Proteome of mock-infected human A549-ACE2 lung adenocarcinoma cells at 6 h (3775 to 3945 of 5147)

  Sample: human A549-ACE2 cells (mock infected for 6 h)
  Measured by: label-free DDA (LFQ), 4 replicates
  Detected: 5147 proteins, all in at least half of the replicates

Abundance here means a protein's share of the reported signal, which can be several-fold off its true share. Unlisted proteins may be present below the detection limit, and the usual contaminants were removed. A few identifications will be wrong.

| rank | gene name | accession | description | amount (ppm) |
| --- | --- | --- | --- | --- |
| 3775 | INTS5 | Q6P9B9 | Integrator complex subunit 5 | 7.1 |
| 3776 | SLC29A1 | Q99808 | Equilibrative nucleoside transporter 1 | 7.1 |
| 3777 | IFT74 | Q96LB3 | Intraflagellar transport protein 74 homolog | 7.1 |
| 3778 | BOLA1 | Q9Y3E2 | BolA-like protein 1 | 7.1 |
| 3779 | FAM118B | Q9BPY3 | Protein FAM118B | 7.1 |
| 3780 | MFF | Q9GZY8 | Mitochondrial fission factor | 7.1 |
| 3781 | DAGLB | Q8NCG7 | Diacylglycerol lipase-beta | 7.1 |
| 3782 | CASP6 | P55212 | Caspase-6 | 7.1 |
| 3783 | ZMYM4 | Q5VZL5 | Zinc finger MYM-type protein 4 | 7 |
| 3784 | NAA38 | Q9BRA0 | N-alpha-acetyltransferase 38, NatC auxiliary subunit | 7 |
| 3785 | SATB2 | Q9UPW6 | DNA-binding protein SATB2 | 7 |
| 3786 | GALM | Q96C23 | Galactose mutarotase | 7 |
| 3787 | ARFGEF1 | Q9Y6D6 | Brefeldin A-inhibited guanine nucleotide-exchange protein 1 | 7 |
| 3788 | STXBP1 | P61764 | Syntaxin-binding protein 1 | 7 |
| 3789 | EPB41L1 | Q9H4G0 | Band 4.1-like protein 1 | 7 |
| 3790 | SAP30 | O75446 | Histone deacetylase complex subunit SAP30 | 7 |
| 3791 | MAP7D1 | Q3KQU3 | MAP7 domain-containing protein 1 | 7 |
| 3792 | LYRM4 | Q9HD34 | LYR motif-containing protein 4 | 7 |
| 3793 | C2orf49 | Q9BVC5 | Ashwin | 7 |
| 3794 | CARS2 | Q9HA77 | Probable cysteine--tRNA ligase, mitochondrial | 7 |
| 3795 | STK10 | O94804 | Serine/threonine-protein kinase 10 | 7 |
| 3796 | GGA3 | Q9NZ52 | ADP-ribosylation factor-binding protein GGA3 | 7 |
| 3797 | SCAMP4 | Q969E2 | Secretory carrier-associated membrane protein 4 | 7 |
| 3798 | HMG20A | Q9NP66 | High mobility group protein 20A | 7 |
| 3799 | MAEA | Q7L5Y9 | E3 ubiquitin-protein transferase MAEA | 7 |
| 3800 | GPN3 | Q9UHW5 | GPN-loop GTPase 3 | 7 |
| 3801 | QSOX2 | Q6ZRP7 | Sulfhydryl oxidase 2 | 7 |
| 3802 | GALNT7 | Q86SF2 | N-acetylgalactosaminyltransferase 7 | 7 |
| 3803 | SPG11 | Q96JI7 | Spatacsin | 7 |
| 3804 | MED18 | Q9BUE0 | Mediator of RNA polymerase II transcription subunit 18 | 6.9 |
| 3805 | DCTN6 | O00399 | Dynactin subunit 6 | 6.9 |
| 3806 | PTCD1 | O75127 | Pentatricopeptide repeat-containing protein 1, mitochondrial | 6.9 |
| 3807 | BAZ2A | Q9UIF9 | Bromodomain adjacent to zinc finger domain protein 2A | 6.9 |
| 3808 | MLF2 | Q15773 | Myeloid leukemia factor 2 | 6.9 |
| 3809 | NSMCE3 | Q96MG7 | Non-structural maintenance of chromosomes element 3 homolog | 6.9 |
| 3810 | MED8 | Q96G25 | Mediator of RNA polymerase II transcription subunit 8 | 6.9 |
| 3811 | DAXX | Q9UER7 | Death domain-associated protein 6 | 6.9 |
| 3812 | TAF9B | Q9HBM6 | Transcription initiation factor TFIID subunit 9B | 6.9 |
| 3813 | ERMP1 | Q7Z2K6 | Endoplasmic reticulum metallopeptidase 1 | 6.9 |
| 3814 | PDPK1/PDPK2P | O15530 | 3-phosphoinositide-dependent protein kinase 1 | 6.9 |
| 3815 | UBAC2 | Q8NBM4 | Ubiquitin-associated domain-containing protein 2 | 6.9 |
| 3816 | PFKFB3 | Q16875 | 6-phosphofructo-2-kinase/fructose-2,6-bisphosphatase 3 | 6.9 |
| 3817 | SNRNP27 | Q8WVK2 | U4/U6.U5 small nuclear ribonucleoprotein 27 kDa protein | 6.9 |
| 3818 | NDUFA3 | O95167 | NADH dehydrogenase [ubiquinone] 1 alpha subcomplex subunit 3 | 6.8 |
| 3819 | TAX1BP3 | O14907 | Tax1-binding protein 3 | 6.8 |
| 3820 | INIP | Q9NRY2 | SOSS complex subunit C | 6.8 |
| 3821 | BLM | P54132 | RecQ-like DNA helicase BLM | 6.8 |
| 3822 | EI24 | O14681 | Etoposide-induced protein 2.4 homolog | 6.8 |
| 3823 | WASH6P | Q9NQA3 | WAS protein family homolog 6 | 6.8 |
| 3824 | NDUFAF1 | Q9Y375 | Complex I intermediate-associated protein 30, mitochondrial | 6.8 |
| 3825 | ASF1A | Q9Y294 | Histone chaperone ASF1A | 6.8 |
| 3826 | MED14 | O60244 | Mediator of RNA polymerase II transcription subunit 14 | 6.8 |
| 3827 | PEX3 | P56589 | Peroxisomal biogenesis factor 3 | 6.8 |
| 3828 | CCDC117 | Q8IWD4 | Coiled-coil domain-containing protein 117 | 6.7 |
| 3829 | NABP2 | Q9BQ15 | SOSS complex subunit B1 | 6.7 |
| 3830 | VCPIP1 | Q96JH7 | Deubiquitinating protein VCPIP1 | 6.7 |
| 3831 | PRPF18 | Q99633 | Pre-mRNA-splicing factor 18 | 6.7 |
| 3832 | HOXB9 | P17482 | Homeobox protein Hox-B9 | 6.7 |
| 3833 | PCYT2 | Q99447 | Ethanolamine-phosphate cytidylyltransferase | 6.7 |
| 3834 | NNMT | P40261 | Nicotinamide N-methyltransferase | 6.7 |
| 3835 | PRORP | O15091 | Mitochondrial ribonuclease P catalytic subunit | 6.7 |
| 3836 | TASOR | Q9UK61 | Protein TASOR | 6.7 |
| 3837 | KHDC4 | Q7Z7F0 | KH homology domain-containing protein 4 | 6.7 |
| 3838 | ANAPC2 | Q9UJX6 | Anaphase-promoting complex subunit 2 | 6.7 |
| 3839 | TTI1 | O43156 | TELO2-interacting protein 1 homolog | 6.7 |
| 3840 | CBX2 | Q14781 | Chromobox protein homolog 2 | 6.6 |
| 3841 | YIF1A | O95070 | Protein YIF1A | 6.6 |
| 3842 | FBXO30 | Q8TB52 | F-box only protein 30 | 6.6 |
| 3843 | UACA | Q9BZF9 | Uveal autoantigen with coiled-coil domains and ankyrin repeats | 6.6 |
| 3844 | ESPL1 | Q14674 | Separin | 6.6 |
| 3845 | XPO4 | Q9C0E2 | Exportin-4 | 6.6 |
| 3846 | PRKRIP1 | Q9H875 | PRKR-interacting protein 1 | 6.6 |
| 3847 | CEBPZOS | A8MTT3 | Protein CEBPZOS | 6.6 |
| 3848 | METTL5 | Q9NRN9 | rRNA N(6)-adenosine-methyltransferase METTL5 | 6.6 |
| 3849 | UNG | P13051 | Uracil-DNA glycosylase | 6.6 |
| 3850 | EIPR1 | Q53HC9 | EARP and GARP complex-interacting protein 1 | 6.6 |
| 3851 | TBC1D9B | Q66K14 | TBC1 domain family member 9B | 6.6 |
| 3852 | CHMP6 | Q96FZ7 | Charged multivesicular body protein 6 | 6.6 |
| 3853 | C1orf122 | Q6ZSJ8 | Uncharacterized protein C1orf122 | 6.6 |
| 3854 | SPOUT1 | Q5T280 | 28S rRNA (uridine-N(3))-methyltransferase | 6.6 |
| 3855 | RINT1 | Q6NUQ1 | RAD50-interacting protein 1 | 6.5 |
| 3856 | PHKA1 | P46020 | Phosphorylase b kinase regulatory subunit alpha, skeletal muscle isoform | 6.5 |
| 3857 | ITGAV | P06756 | Integrin alpha-V | 6.5 |
| 3858 | TMEM201 | Q5SNT2 | Transmembrane protein 201 | 6.5 |
| 3859 | CEP131 | Q9UPN4 | Centrosomal protein of 131 kDa | 6.5 |
| 3860 | HAUS3 | Q68CZ6 | HAUS augmin-like complex subunit 3 | 6.5 |
| 3861 | INTS9 | Q9NV88 | Integrator complex subunit 9 | 6.5 |
| 3862 | DDA1 | Q9BW61 | DET1- and DDB1-associated protein 1 | 6.5 |
| 3863 | PPIC | P45877 | Peptidyl-prolyl cis-trans isomerase C | 6.5 |
| 3864 | GAMT | Q14353 | Guanidinoacetate N-methyltransferase | 6.5 |
| 3865 | C15orf40 | Q8WUR7 | UPF0235 protein C15orf40 | 6.5 |
| 3866 | CASP7 | P55210 | Caspase-7 | 6.5 |
| 3867 | ISCA2 | Q86U28 | Iron-sulfur cluster assembly 2 homolog, mitochondrial | 6.5 |
| 3868 | RAVER2 | Q9HCJ3 | Ribonucleoprotein PTB-binding 2 | 6.5 |
| 3869 | RSRC2 | Q7L4I2 | Arginine/serine-rich coiled-coil protein 2 | 6.4 |
| 3870 | MIER1 | Q8N108 | Mesoderm induction early response protein 1 | 6.4 |
| 3871 | TMEM9 | Q9P0T7 | Proton-transporting V-type ATPase complex assembly regulator TMEM9 | 6.4 |
| 3872 | FADS1 | O60427 | Acyl-CoA (8-3)-desaturase | 6.4 |
| 3873 | ZFPL1 | O95159 | Zinc finger protein-like 1 | 6.4 |
| 3874 | TRIAP1 | O43715 | TP53-regulated inhibitor of apoptosis 1 | 6.4 |
| 3875 | COQ6 | Q9Y2Z9 | Ubiquinone biosynthesis monooxygenase COQ6, mitochondrial | 6.4 |
| 3876 | TAF6L | Q9Y6J9 | TAF6-like RNA polymerase II p300/CBP-associated factor-associated factor 65 kDa subunit 6L | 6.4 |
| 3877 | KIF13B | Q9NQT8 | Kinesin-like protein KIF13B | 6.4 |
| 3878 | HPGD | P15428 | 15-hydroxyprostaglandin dehydrogenase [NAD(+)] | 6.4 |
| 3879 | HARS2 | P49590 | Histidine--tRNA ligase, mitochondrial | 6.4 |
| 3880 | CRLF3 | Q8IUI8 | Cytokine receptor-like factor 3 | 6.4 |
| 3881 | TRAPPC2L | Q9UL33 | Trafficking protein particle complex subunit 2-like protein | 6.4 |
| 3882 | MT-CYB | P00156 | Cytochrome b | 6.4 |
| 3883 | XPNPEP3 | Q9NQH7 | Xaa-Pro aminopeptidase 3 | 6.4 |
| 3884 | UFSP2 | Q9NUQ7 | Ufm1-specific protease 2 | 6.4 |
| 3885 | PRAF2 | O60831 | PRA1 family protein 2 | 6.3 |
| 3886 | ATG9A | Q7Z3C6 | Autophagy-related protein 9A | 6.3 |
| 3887 | KAT7 | O95251 | Histone acetyltransferase KAT7 | 6.3 |
| 3888 | PRMT7 | Q9NVM4 | Protein arginine N-methyltransferase 7 | 6.3 |
| 3889 | CAP2 | P40123 | Adenylyl cyclase-associated protein 2 | 6.3 |
| 3890 | TRIM26 | Q12899 | Tripartite motif-containing protein 26 | 6.3 |
| 3891 | SIPA1L2 | Q9P2F8 | Signal-induced proliferation-associated 1-like protein 2 | 6.3 |
| 3892 | MTIF2 | P46199 | Translation initiation factor IF-2, mitochondrial | 6.3 |
| 3893 | FOCAD | Q5VW36 | Focadhesin | 6.3 |
| 3894 | MRPS21 | P82921 | Small ribosomal subunit protein bS21m | 6.3 |
| 3895 | NDST1 | P52848 | Bifunctional heparan sulfate N-deacetylase/N-sulfotransferase 1 | 6.3 |
| 3896 | POLR1F | Q3B726 | DNA-directed RNA polymerase I subunit RPA43 | 6.3 |
| 3897 | C11orf54 | Q9H0W9 | Ester hydrolase C11orf54 | 6.3 |
| 3898 | RDH14 | Q9HBH5 | Retinol dehydrogenase 14 | 6.3 |
| 3899 | DGCR8 | Q8WYQ5 | Microprocessor complex subunit DGCR8 | 6.3 |
| 3900 | PCID2 | Q5JVF3 | PCI domain-containing protein 2 | 6.3 |
| 3901 | YBEY | P58557 | Endoribonuclease YbeY | 6.3 |
| 3902 | VPS51 | Q9UID3 | Vacuolar protein sorting-associated protein 51 homolog | 6.3 |
| 3903 | LMCD1 | Q9NZU5 | LIM and cysteine-rich domains protein 1 | 6.2 |
| 3904 | TEX264 | Q9Y6I9 | Testis-expressed protein 264 | 6.2 |
| 3905 | ARMC8 | Q8IUR7 | Armadillo repeat-containing protein 8 | 6.2 |
| 3906 | SCRN3 | Q0VDG4 | Secernin-3 | 6.2 |
| 3907 | PNKP | Q96T60 | Bifunctional polynucleotide phosphatase/kinase | 6.2 |
| 3908 | URI1 | O94763 | Unconventional prefoldin RPB5 interactor 1 | 6.2 |
| 3909 | CALCOCO2 | Q13137 | Calcium-binding and coiled-coil domain-containing protein 2 | 6.2 |
| 3910 | MED17 | Q9NVC6 | Mediator of RNA polymerase II transcription subunit 17 | 6.2 |
| 3911 | PSEN1 | P49768 | Presenilin-1 | 6.2 |
| 3912 | CHEK2 | O96017 | Serine/threonine-protein kinase Chk2 | 6.2 |
| 3913 | AKT2 | P31751 | RAC-beta serine/threonine-protein kinase | 6.2 |
| 3914 | RETSAT | Q6NUM9 | All-trans-retinol 13,14-reductase | 6.2 |
| 3915 | SUN1 | O94901 | SUN domain-containing protein 1 | 6.2 |
| 3916 | TBC1D23 | Q9NUY8 | TBC1 domain family member 23 | 6.2 |
| 3917 | MEAF6 | Q9HAF1 | Chromatin modification-related protein MEAF6 | 6.2 |
| 3918 | CDC16 | Q13042 | Cell division cycle protein 16 homolog | 6.2 |
| 3919 | ACBD5 | Q5T8D3 | Acyl-CoA-binding domain-containing protein 5 | 6.1 |
| 3920 | CNPY3 | Q9BT09 | Protein canopy homolog 3 | 6.1 |
| 3921 | FTL | P02792 | Ferritin light chain | 6.1 |
| 3922 | CRCP | O75575 | DNA-directed RNA polymerase III subunit RPC9 | 6.1 |
| 3923 | PRKAA2 | P54646 | 5'-AMP-activated protein kinase catalytic subunit alpha-2 | 6.1 |
| 3924 | DNAJC5 | Q9H3Z4 | DnaJ homolog subfamily C member 5 | 6.1 |
| 3925 | RIOK2 | Q9BVS4 | Serine/threonine-protein kinase RIO2 | 6.1 |
| 3926 | MED9 | Q9NWA0 | Mediator of RNA polymerase II transcription subunit 9 | 6.1 |
| 3927 | COX20 | Q5RI15 | Cytochrome c oxidase assembly protein COX20, mitochondrial | 6.1 |
| 3928 | STRIP1 | Q5VSL9 | Striatin-interacting protein 1 | 6.1 |
| 3929 | G6PC3 | Q9BUM1 | Glucose-6-phosphatase 3 | 6.1 |
| 3930 | EMSY | Q7Z589 | BRCA2-interacting transcriptional repressor EMSY | 6.1 |
| 3931 | POP4 | O95707 | Ribonuclease P protein subunit p29 | 6.1 |
| 3932 | AFG2B | Q9BVQ7 | ATPase family gene 2 protein homolog B | 6.1 |
| 3933 | UBE2D2 | P62837 | Ubiquitin-conjugating enzyme E2 D2 | 6 |
| 3934 | OTUD4 | Q01804 | OTU domain-containing protein 4 | 6 |
| 3935 | C12orf57 | Q99622 | Protein C10 | 6 |
| 3936 | SLC25A19 | Q9HC21 | Mitochondrial thiamine pyrophosphate carrier | 6 |
| 3937 | LPCAT3 | Q6P1A2 | Lysophospholipid acyltransferase 5 | 6 |
| 3938 | ERCC3 | P19447 | General transcription and DNA repair factor IIH helicase/translocase subunit XPB | 6 |
| 3939 | UBE2J1 | Q9Y385 | Ubiquitin-conjugating enzyme E2 J1 | 6 |
| 3940 | VPS37B | Q9H9H4 | Vacuolar protein sorting-associated protein 37B | 6 |
| 3941 | SCCPDH | Q8NBX0 | Saccharopine dehydrogenase-like oxidoreductase | 6 |
| 3942 | MED6 | O75586 | Mediator of RNA polymerase II transcription subunit 6 | 6 |
| 3943 | BIN1 | O00499 | Myc box-dependent-interacting protein 1 | 6 |
| 3944 | NSRP1 | Q9H0G5 | Nuclear speckle splicing regulatory protein 1 | 6 |
| 3945 | GNB1L | Q9BYB4 | Guanine nucleotide-binding protein subunit beta-like protein 1 | 6 |